== Caenorhabditis elegans rfc-3 (RFC (DNA replication factor) family) ==

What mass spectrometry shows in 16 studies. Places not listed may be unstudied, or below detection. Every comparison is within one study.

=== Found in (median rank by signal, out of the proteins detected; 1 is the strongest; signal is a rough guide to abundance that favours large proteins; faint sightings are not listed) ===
• young adult  no. 1500 of 5400 (1 study)
• whole animal  no. 1700 of 5500 (2 studies, 1100 to 2300)
• embryo  no. 1000 of 1900 (1 study)
• whole body  no. 2000 of 5100 (4 studies, 1600 to 3400)
• whole organism  no. 2000 of 4800 (4 studies, 1700 to 2400)
• gonad  no. 1700 of 2700 (1 study)

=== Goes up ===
• day 6 vs day 0, wild type, in insoluble protein aggregates from Caenorhabditis elegans: 2.1× (n=3)
• 200 µg/mL silica nanoparticles vs water mock control, in whole 4-day-old adult Caenorhabditis elegans EG1285 unc-47p::GFP GABAergic reporter worms: 1.5× (n=6)
• cisplatin (300 ug/ml, 6 h) vs untreated, in sek-1 mutants, in 1-day-old adult Caenorhabditis elegans sek-1 mutant worms: 1.4× (n=4)

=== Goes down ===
• UV-B (60 mJ/cm2, 6 h) vs mock treatment, in whole L1 larvae of Caenorhabditis elegans (wild type N2): 1.6× (n=5)
• UV-B (60 mJ/cm2, 6 h) vs mock treatment, in whole L1 larvae of Caenorhabditis elegans lin-52(n771) mutants: 1.5× (n=5)
• day 5 vs day 1 of adulthood, wild type, in whole adult C. elegans worms: 1.6× (n=4)
• daf-2(e1370) vs wild type, both at day 15 of adulthood, in whole adult C. elegans worms: 1.6× (n=4)

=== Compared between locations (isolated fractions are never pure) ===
• gonad vs intestine, tissue pooled from five worms, in Caenorhabditis elegans: quantified only in gonad, 5 worms (n=4)